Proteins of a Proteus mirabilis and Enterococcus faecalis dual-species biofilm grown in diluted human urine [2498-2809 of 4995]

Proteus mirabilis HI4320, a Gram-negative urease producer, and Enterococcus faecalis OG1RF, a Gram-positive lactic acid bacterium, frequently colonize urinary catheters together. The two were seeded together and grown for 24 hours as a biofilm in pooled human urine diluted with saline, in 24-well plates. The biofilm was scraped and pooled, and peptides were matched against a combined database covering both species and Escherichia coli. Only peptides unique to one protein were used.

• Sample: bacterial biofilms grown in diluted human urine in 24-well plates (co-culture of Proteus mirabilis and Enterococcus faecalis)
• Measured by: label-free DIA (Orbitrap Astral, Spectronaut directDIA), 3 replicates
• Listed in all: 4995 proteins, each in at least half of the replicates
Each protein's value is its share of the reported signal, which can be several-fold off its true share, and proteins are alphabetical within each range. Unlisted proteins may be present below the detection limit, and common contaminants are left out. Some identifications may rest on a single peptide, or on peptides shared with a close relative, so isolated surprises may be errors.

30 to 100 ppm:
• apaG (Protein ApaG)
• caiD (Carnitinyl-CoA dehydratase)
• dtpA (Dipeptide and tripeptide permease A)
• EF_1150 (UPF0398 protein EF_1150) from Enterococcus faecalis
• glnE (Bifunctional glutamine synthetase adenylyltransferase/adenylyl-removing enzyme)
• hcp (Hydroxylamine reductase)
• lgt (Phosphatidylglycerol--prolipoprotein diacylglyceryl transferase)
• menC (o-succinylbenzoate synthase)
• nhaA (Na(+)/H(+) antiporter NhaA)
• PMI0339 (UPF0301 protein PMI0339)
• pncB (Nicotinate phosphoribosyltransferase)
• purT (Formate-dependent phosphoribosylglycinamide formyltransferase)
• rbn (Ribonuclease BN)
• rlmN (Dual-specificity RNA methyltransferase RlmN)
• rsmA (Ribosomal RNA small subunit methyltransferase A) from Enterococcus faecalis
• rsmB (Ribosomal RNA small subunit methyltransferase B)
• ruvA (Holliday junction branch migration complex subunit RuvA)
• surE (5'/3'-nucleotidase SurE)
• trpA (Tryptophan synthase alpha chain)
• ubiC (Chorismate pyruvate-lyase)
• WP_000006609.1 (UDP-N-acetyl-D-mannosamine dehydrogenase)
• WP_000007515.1 (methylenetetrahydrofolate reductase)
• WP_000016564.1 (undecaprenyldiphospho-muramoylpentapeptide beta-N-acetylglucosaminyltransferase)
• WP_000048688.1 (type I glyceraldehyde-3-phosphate dehydrogenase)
• WP_000066699.1 (class I fumarate hydratase)
• WP_000099498.1 (aconitate hydratase AcnA)
• WP_000111269.1 (phosphoglycerate kinase)
• WP_000144359.1 (valine--pyruvate transaminase)
• WP_000187594.1 (DNA-binding transcriptional regulator NagC)
• WP_000192238.1 (citrate lyase subunit alpha)
• WP_000210150.1
• WP_000210878.1 (glutamine hydrolyzing CTP synthase)
• WP_000227926.1 (bifunctional 3-hydroxydecanoyl-ACP dehydratase/trans-2-decenoyl-ACP isomerase)
• WP_000301640.1
• WP_000349942.1 (L-carnitine CoA-transferase)
• WP_000371013.1 (class I SAM-dependent methyltransferase)
• WP_000389811.1 (small-conductance mechanosensitive channel MscS)
• WP_000429656.1 (BolA family iron metabolism protein IbaG)
• WP_000527849.1
• WP_000553553.1 (cytidine deaminase)
• WP_000567449.1 (hypothetical protein)
• WP_000568142.1 (GNAT family N-acetyltransferase)
• WP_000569381.1 (glycine betaine ABC transporter ATP binding protein YehX)
• WP_000593994.1 (methionine ABC transporter ATP-binding protein MetN)
• WP_000642546.1 (formate transporter FocA)
• WP_000692760.1 (NADPH-dependent aldehyde reductase YahK)
• WP_000778067.1 (periplasmic nitrate reductase subunit alpha)
• WP_000854920.1 (LexA family transcriptional regulator)
• WP_000857856.1 (isocitrate lyase)
• WP_000907234.1 (YebC/PmpR family DNA-binding transcriptional regulator)
• WP_000948732.1 (glycerol-3-phosphate transporter)
• WP_000948882.1 (Fe-S cluster assembly ATPase SufC)
• WP_001021996.1 (branched chain amino acid ABC transporter substrate-binding protein LivJ)
• WP_001052123.1 (two-component system sensor histidine kinase PmrB)
• WP_001103560.1 (imidazole glycerol phosphate synthase subunit HisH)
• WP_001113348.1 (endonuclease/exonuclease/phosphatase family protein)
• WP_001117001.1 (RNA polymerase-associated protein RapA)
• WP_001118464.1 (molecular chaperone DnaJ)
• WP_001142439.1 (protein YaiA)
• WP_001149007.1 (MFS transporter)
• WP_001168544.1 (glycine--tRNA ligase subunit alpha)
• WP_001196062.1 (50S ribosomal protein L9)
• WP_001216325.1 (triose-phosphate isomerase)
• WP_001216531.1 (glycine betaine/L-proline ABC transporter substrate-binding protein ProX)
• WP_001222871.1 (dipeptide ABC transporter substrate-binding protein DppA)
• WP_001229265.1 (integration host factor subunit alpha)
• WP_001237802.1 (lactoylglutathione lyase)
• WP_001252744.1 (acetolactate synthase small subunit)
• WP_001282503.1 (oxidoreductase)
• WP_001283506.1 (oxalyl-CoA decarboxylase)
• WP_001287134.1 (glutamine--tRNA ligase)
• WP_001295325.1 (endopeptidase La)
• WP_001295380.1 (biosynthetic arginine decarboxylase)
• WP_001295553.1 (ATP-dependent RNA helicase DeaD)
• WP_001295575.1 (L-threonylcarbamoyladenylate synthase)
• WP_001298661.1 (Re/Si-specific NAD(P)(+) transhydrogenase subunit alpha)
• WP_001304841.1 (pyrroline-5-carboxylate reductase)
• WP_001313630.1 (adenylate kinase)
• WP_001350700.1 (methionine--tRNA ligase)
• WP_001357407.1 (TonB system transport protein TonB)
• WP_001362989.1 (reverse transcriptase domain-containing protein)
• WP_001468193.1
• WP_002354747.1 (NAD(P)/FAD-dependent oxidoreductase)
• WP_002354930.1 (ABC transporter permease)
• WP_002355253.1 (dicarboxylate/amino acid:cation symporter)
• WP_002355262.1 (AI-2E family transporter)
• WP_002355301.1 (5-dehydro-4-deoxy-D-glucuronate isomerase)
• WP_002355453.1 (tyrosine-tyramine antiporter)
• WP_002355557.1 (hypothetical protein)
• WP_002355669.1 (phosphatase PAP2 family protein)
• WP_002355744.1 (ABC transporter permease)
• WP_002355777.1 (phosphomevalonate kinase)
• WP_002355872.1 (MazG-like family protein)
• WP_002355965.1 (serine--tRNA ligase)
• WP_002356001.1 (OadG-related small transporter subunit)
• WP_002356081.1 (Crp/Fnr family transcriptional regulator)
• WP_002356098.1 (DUF2974 domain-containing protein)
• WP_002356298.1 (ribosome assembly RNA-binding protein YhbY)
• WP_002356302.1 (class I SAM-dependent methyltransferase)
• WP_002356336.1 (FAD/NAD(P)-binding protein)
• WP_002356444.1 (hypothetical protein)
• WP_002356484.1 (GTP pyrophosphokinase family protein)
• WP_002356575.1 (ABC transporter ATP-binding protein)
• WP_002356584.1 (Mur ligase family protein)
• WP_002356705.1 (DUF47 family protein)
• WP_002356790.1 (amino acid permease)
• WP_002357284.1 (DUF2829 domain-containing protein)
• WP_002357299.1 (phosphate ABC transporter permease subunit PstC)
• WP_002357300.1 (phosphate ABC transporter permease PstA)
• WP_002357408.1 (RluA family pseudouridine synthase)
• WP_002357422.1 (glycoside hydrolase family 125 protein)
• WP_002357446.1 (YpmS family protein)
• WP_002357536.1 (glycoside hydrolase family 1 protein)
• WP_002357600.1 (hypothetical protein)
• WP_002357627.1 (site-specific tyrosine recombinase XerD)
• WP_002357629.1 (alpha/beta hydrolase)
• WP_002357650.1 (fructose PTS transporter subunit IIA)
• WP_002357711.1 (molybdate ABC transporter substrate-binding protein)
• WP_002357951.1 (DUF1836 domain-containing protein)
• WP_002358680.1 (fructose PTS transporter subunit IIA)
• WP_002359464.1 (amino acid permease)
• WP_002359883.1 (GH92 family glycosyl hydrolase)
• WP_002360175.1 (carbamoyl phosphate synthase small subunit)
• WP_002360381.1 (dipeptide epimerase)
• WP_002360507.1 (sensor histidine kinase)
• WP_002361171.1 (PRD domain-containing protein)
• WP_002364633.1 (TlyA family rRNA (cytidine-2'-O)-methyltransferase)
• WP_002365019.1 (sulfide/dihydroorotate dehydrogenase-like FAD/NAD-binding protein)
• WP_002365698.1
• WP_002365730.1 (orotidine-5'-phosphate decarboxylase)
• WP_002369238.1 (DeoR/GlpR family DNA-binding transcription regulator)
• WP_002371183.1
• WP_002371340.1 (Ebp pilus assembly class C sortase)
• WP_002380225.1
• WP_002380594.1 (guanine deaminase)
• WP_002381168.1 (cell wall-active antibiotics response protein LiaF)
• WP_002381302.1 (type 2 isopentenyl-diphosphate Delta-isomerase)
• WP_002381363.1 (ribose-5-phosphate isomerase RpiA)
• WP_002381494.1 (AI-2E family transporter)
• WP_002382735.1 (SepM family pheromone-processing serine protease)
• WP_002382785.1 (DUF5590 domain-containing protein)
• WP_002383683.1 (ABC transporter ATP-binding protein)
• WP_002384748.1 (GNAT family N-acetyltransferase)
• WP_002387080.1 (transcriptional repressor)
• WP_002388977.1 (glycine betaine/L-proline ABC transporter ATP-binding protein)
• WP_002389260.1 (cell wall glycolipid biosynthesis glucosyltransferase BgsB)
• WP_002391475.1
• WP_002392676.1 (PepSY domain-containing protein)
• WP_002394413.1 (hypothetical protein)
• WP_002394583.1 (TIGR00730 family Rossman fold protein)
• WP_002413324.1
• WP_002413459.1
• WP_002413508.1
• WP_002413574.1
• WP_002413587.1
• WP_002413618.1
• WP_002413679.1
• WP_002413722.1
• WP_002413888.1
• WP_002414038.1 (carbonic anhydrase family protein)
• WP_004242565.1 (YebY family protein)
• WP_004242582.1 (YniB family protein)
• WP_004242762.1 (lauroyl-Kdo(2)-lipid IV(A) myristoyltransferase)
• WP_004242792.1 (helix-turn-helix domain-containing protein)
• WP_004242804.1 (YdbL family protein)
• WP_004242997.1 (ROK family protein)
• WP_004243075.1 (acyl-CoA thioester hydrolase YciA)
• WP_004243109.1 (putrescine export ABC transporter ATP-binding protein SapD)
• WP_004243194.1 (endonuclease)
• WP_004243223.1 (fimbria/pilus periplasmic chaperone)
• WP_004243460.1 (helix-turn-helix domain-containing protein)
• WP_004243731.1 (colicin V production protein)
• WP_004243745.1 (GNAT family N-acetyltransferase)
• WP_004243842.1 (ISC system 2Fe-2S type ferredoxin)
• WP_004243864.1 (hypothetical protein)
• WP_004243897.1 (anti-sigma-E factor RseA)
• WP_004243912.1 (outer membrane protein assembly factor BamE)
• WP_004244033.1 (flavodoxin FldB)
• WP_004244087.1 (dephospho-CoA kinase)
• WP_004244211.1 (PTS N-acetylgalactosamine transporter subunit IIB)
• WP_004244273.1 (YbaL family putative K(+) efflux transporter)
• WP_004244291.1 (CDP-alcohol phosphatidyltransferase family protein)
• WP_004244343.1 (RNA polymerase sigma factor RpoS)
• WP_004244454.1 (molybdenum ABC transporter ATP-binding protein ModC)
• WP_004244476.1 (molybdopterin synthase catalytic subunit MoaE)
• WP_004244536.1 (L-serine ammonia-lyase)
• WP_004244577.1 (formate transporter FocA)
• WP_004244607.1 (Hcp family type VI secretion system effector)
• WP_004244682.1 (macrodomain Ter protein MatP)
• WP_004244819.1 (16S rRNA (uracil(1498)-N(3))-methyltransferase)
• WP_004244950.1 (dipeptide/tripeptide permease DtpB)
• WP_004244976.1 (methyltransferase domain-containing protein)
• WP_004245252.1 (16S rRNA (cytidine(1402)-2'-O)-methyltransferase)
• WP_004245290.1 (outer membrane-stress sensor serine endopeptidase DegS)
• WP_004245307.1 (PTS IIA-like nitrogen regulatory protein PtsN)
• WP_004245329.1 (rod shape-determining protein MreC)
• WP_004245447.1 (methionine ABC transporter permease MetI)
• WP_004245539.1 (4-hydroxythreonine-4-phosphate dehydrogenase PdxA)
• WP_004245551.1 (1-acylglycerol-3-phosphate O-acyltransferase)
• WP_004245783.1 (LemA family protein)
• WP_004245898.1 (alanine racemase)
• WP_004245908.1 (diacylglycerol kinase)
• WP_004246051.1 (peptidoglycan DD-transpeptidase MrdA)
• WP_004246056.1 (lipoyl(octanoyl) transferase LipB)
• WP_004246116.1 (Sec-independent protein translocase subunit TatC)
• WP_004246122.1 (DNA recombination protein RmuC)
• WP_004246124.1 (DedA family protein)
• WP_004246132.1 (HTH-type transcriptional regulator MetR)
• WP_004246140.1 (acetolactate synthase small subunit)
• WP_004246148.1 (deoxyribose-phosphate aldolase)
• WP_004246224.1 (YjaA family stress response protein)
• WP_004246253.1 (DNA-binding protein)
• WP_004246392.1 (DUF3100 domain-containing protein)
• WP_004246453.1 (NAD(P)H-dependent glycerol-3-phosphate dehydrogenase)
• WP_004246570.1 (AbgT family transporter)
• WP_004246616.1 (LutB/LldF family L-lactate oxidation iron-sulfur protein)
• WP_004246728.1 (nickel ABC transporter substrate-binding protein)
• WP_004246735.1 (hypothetical protein)
• WP_004246799.1 (nitrogen regulation protein NR(I))
• WP_004246841.1 (dipeptide ABC transporter permease DppB)
• WP_004246879.1 (SIS domain-containing protein)
• WP_004246918.1 (NAD(+) diphosphatase)
• WP_004246971.1 (type I pantothenate kinase)
• WP_004247018.1 (AraC family transcriptional regulator)
• WP_004247023.1 (class I SAM-dependent methyltransferase)
• WP_004247034.1 (type II toxin-antitoxin system HicB family antitoxin)
• WP_004247049.1 (YejG family protein)
• WP_004247215.1 (exodeoxyribonuclease VII small subunit)
• WP_004247259.1 (TetR/AcrR family transcriptional regulator)
• WP_004247832.1 (lipoprotein-releasing ABC transporter ATP-binding protein LolD)
• WP_004247912.1 (ParB/RepB/Spo0J family partition protein)
• WP_004247914.1 (methyltransferase)
• WP_004247923.1 (hypothetical protein)
• WP_004247938.1 (GNAT family protein)
• WP_004247958.1 (fimbrial chaperone)
• WP_004248018.1 (FNR family transcription factor)
• WP_004248104.1 (electron transport complex subunit RsxG)
• WP_004248148.1 (phage shock protein operon transcriptional activator)
• WP_004248237.1 (bifunctional nicotinamidase/pyrazinamidase)
• WP_004248274.1 (hypothetical protein)
• WP_004248426.1 (thiosulfate ABC transporter substrate-binding protein CysP)
• WP_004248666.1 (LysR substrate-binding domain-containing protein)
• WP_004249059.1 (DUF4026 domain-containing protein)
• WP_004249083.1 (nitrogen regulation protein NR(II))
• WP_004249580.1 (LPS export ABC transporter permease LptF)
• WP_004249661.1 (uroporphyrinogen-III synthase)
• WP_004249699.1 (YijD family membrane protein)
• WP_004249849.1 (pirin family protein)
• WP_004249867.1 (FadR/GntR family transcriptional regulator)
• WP_004249934.1
• WP_004249935.1
• WP_004250065.1 (DUF5339 family protein)
• WP_004250169.1 (hydrogenase 4 subunit B)
• WP_004250295.1 (NfeD family protein)
• WP_004250412.1 ((Fe-S)-binding protein)
• WP_004250775.1 (flagellar basal body P-ring protein FlgI)
• WP_004252236.1 (protein disulfide oxidoreductase)
• WP_006537822.1 (phage terminase small subunit P27 family)
• WP_012367484.1 (mechanosensitive channel MscK)
• WP_012367486.1
• WP_012367554.1
• WP_012367564.1 (diaminopimelate decarboxylase)
• WP_012367567.1
• WP_012367571.1
• WP_012367588.1
• WP_012367637.1 (Arc family DNA-binding protein)
• WP_012367649.1
• WP_012367664.1 (AAA family ATPase)
• WP_012367700.1
• WP_012367717.1
• WP_012367750.1 (alpha/beta hydrolase)
• WP_012367754.1 (NUDIX domain-containing protein)
• WP_012367822.1 (MmcQ/YjbR family DNA-binding protein)
• WP_012367830.1 (tRNA-binding protein)
• WP_012367866.1
• WP_012367870.1
• WP_012367983.1 (hotdog fold thioesterase)
• WP_012367998.1 (NAD(P)H-hydrate dehydratase)
• WP_012368001.1 (cytosine deaminase)
• WP_012368009.1
• WP_012368073.1 (PhzF family phenazine biosynthesis protein)
• WP_012368097.1
• WP_012368099.1 (isochorismate synthase)
• WP_012368117.1 (SDR family NAD(P)-dependent oxidoreductase)
• WP_012368173.1 (DinI-like family protein)
• WP_012368181.1
• WP_012368270.1 (putative ABC transporter permease subunit YbbP)
• WP_012368314.1
• WP_012368394.1 (WYL domain-containing protein)
• WP_012368396.1 (3'-5' exonuclease)
• WP_012368464.1 (MBOAT family O-acyltransferase)
• WP_012368465.1 (SGNH family hydrolase)
• WP_012368476.1 (hypothetical protein)
• WP_012368508.1 (elongation factor Tu)
• WP_012368511.1 (peptidylprolyl isomerase)
• WP_012368586.1 (RhuM family protein)
• WP_012368603.1 (lactate utilization protein C)
• WP_012368614.1 (TetR/AcrR family transcriptional regulator C-terminal domain-containing protein)
• WP_012368625.1 (sulfatase-like hydrolase/transferase)
• WP_012368685.1
• WP_012368711.1
• WP_012368830.1
• WP_012368843.1
• WP_012368898.1 (DNA distortion polypeptide 3)
• WP_014525019.1
• WP_017628465.1 (DUF1266 domain-containing protein)
• WP_023843516.1 (MR/P fimbria assembly terminator MrpB)
• WP_036896130.1 (DnaA inactivator Hda)
• WP_086935844.1
• WP_223304294.1 (ATP-grasp fold amidoligase family protein)
• WP_306163061.1 (murein hydrolase activator NlpD)
• zapD (Cell division protein ZapD)